SAP1, Protein SAP1, Saccharomyces cerevisiae [P39955]

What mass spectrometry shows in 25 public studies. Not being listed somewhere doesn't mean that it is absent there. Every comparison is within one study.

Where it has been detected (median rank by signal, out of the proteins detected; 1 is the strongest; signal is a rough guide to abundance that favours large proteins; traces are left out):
• cultured cells | #2400 of 3900 (17 studies, middle half 1700 to 2500)

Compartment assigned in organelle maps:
• cytosol | yeast cells

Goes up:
• tunicamycin (4 h) vs untreated, in wild-type Saccharomyces cerevisiae cells grown in SCD medium: 2-fold (n=4)
• tunicamycin (4 h) vs untreated, in rpn4 deletion cells, in wild-type Saccharomyces cerevisiae cells grown in SCD medium: 2.1-fold (n=4)
• 42 °C for 60 min vs 25 °C, Hsf1-depleted Msn2/4-deleted cells, in Saccharomyces cerevisiae cells: quantified only in Mutant pellet 42C (n=3)
• 8 mM DTT (2 h) vs untreated, in whole-cell homogenate of Saccharomyces cerevisiae (strain SSY122) cells grown in SCD medium: quantified only in DTT (n=3)
• 37 °C vs 23 °C in wild type, in mitochondria isolated from Saccharomyces cerevisiae YPH499 cells: 2.9-fold (n=4)

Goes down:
• Sam37 S194E,S199E,T201E phosphomimetic mutant vs wild type, both at 37 °C, in mitochondria isolated from Saccharomyces cerevisiae YPH499 cells: 1.6-fold (n=4)

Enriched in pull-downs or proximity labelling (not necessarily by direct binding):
• Pex3-TurboID pull-down vs control without TurboID, both with 100 µM biotin for 3 h, in streptavidin pull-downs from Saccharomyces cerevisiae cells overexpressing Pex3 under the TEF1 promoter, grown in YPAD with biotin: quantified only in Pex3-TurboID (n=3)
• DestniID-Odc1 proximity labeling vs empty-vector control, in streptavidin pull-downs of desthiobiotin-labeled proteins from Saccharomyces cerevisiae cells: quantified only in DestniID-Odc1 (n=3)

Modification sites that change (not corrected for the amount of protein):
• S132 phosphorylation (P39955): nitrogen starvation vs exponential growth, wild type, in Saccharomyces cerevisiae wild-type cells grown in synthetic dextrose complete medium: 2-fold lower (n=6)
• S173 phosphorylation (P39955): nitrogen starvation vs exponential growth, wild type, in Saccharomyces cerevisiae wild-type cells grown in synthetic dextrose complete medium: 3.5-fold lower (n=6)
• S355 phosphorylation (P39955): nitrogen starvation vs exponential growth, wild type, in Saccharomyces cerevisiae wild-type cells grown in synthetic dextrose complete medium: 1.7-fold higher (n=6)
• S397 phosphorylation (P39955): PKA inhibitor vs untreated, in exponential growth, in Saccharomyces cerevisiae cells grown in SD medium: 2.2-fold higher (n=3)
• S397 phosphorylation (P39955): 8 days of starvation vs exponential growth, both untreated, in Saccharomyces cerevisiae cells grown in SD medium: 3.5-fold higher (n=3)
• S405 phosphorylation (P39955): 8 days of starvation vs exponential growth, both untreated, in Saccharomyces cerevisiae cells grown in SD medium: quantified only in day 8 untreated (n=3)
• S415 phosphorylation (P39955): nitrogen starvation vs exponential growth, wild type, in Saccharomyces cerevisiae wild-type cells grown in synthetic dextrose complete medium: 1.7-fold higher (n=6)
• S415 phosphorylation (P39955): starvation vs exponential growth, in Saccharomyces cerevisiae BY4741 cells: 2-fold higher (n=2)
• S426 phosphorylation (P39955): rapamycin for 1 h vs untreated, in npr1 deletion cells, in Saccharomyces cerevisiae cells grown in synthetic dextrose complete medium: 2-fold higher (n=3)
• S426 phosphorylation (P39955): 8 days of starvation vs exponential growth, both untreated, in Saccharomyces cerevisiae cells grown in SD medium: quantified only in day 8 untreated (n=3)
• S427 phosphorylation (P39955): 8 days of starvation vs exponential growth, both untreated, in Saccharomyces cerevisiae cells grown in SD medium: 2.4-fold higher (n=3)
• S427 phosphorylation (P39955): heat shock vs exponential growth, both untreated, in Saccharomyces cerevisiae cells grown in SD medium: 2.9-fold lower (n=3)
• S427 phosphorylation (P39955): starvation vs exponential growth, in Saccharomyces cerevisiae BY4741 cells: 2-fold lower (n=2)
• S460 phosphorylation (P39955): 8 days of starvation vs exponential growth, both untreated, in Saccharomyces cerevisiae cells grown in SD medium: quantified only in day 8 untreated (n=3)
• S460 phosphorylation (P39955): nitrogen starvation vs exponential growth, wild type, in Saccharomyces cerevisiae wild-type cells grown in synthetic dextrose complete medium: 1.9-fold lower (n=6)